# At1g19370 F18O14.9, Arabidopsis thaliana [AT1G19370]

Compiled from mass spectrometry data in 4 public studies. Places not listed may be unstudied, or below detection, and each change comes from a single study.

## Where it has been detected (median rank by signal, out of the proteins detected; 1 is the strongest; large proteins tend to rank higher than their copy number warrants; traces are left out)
  whole plant | rank 5300 of 10000 (1 study)
  seed | rank 4900 of 7800 (1 study)

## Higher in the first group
  150 mM NaCl for 2 days vs untreated, in Col-0, in seedlings of Arabidopsis thaliana Col-0: quantified only in Col-0 salt (n=3)

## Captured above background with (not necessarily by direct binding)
  CASP1-TurboID vs cytosolic TurboID, in streptavidin pull-downs from roots of Arabidopsis thaliana seedlings fed biotin: quantified only in CASP1-TurboID (n=3)
  CASP1-TurboID vs plasma membrane TurboID (SYP122), in streptavidin pull-downs from roots of Arabidopsis thaliana seedlings fed biotin: quantified only in CASP1-TurboID (n=3)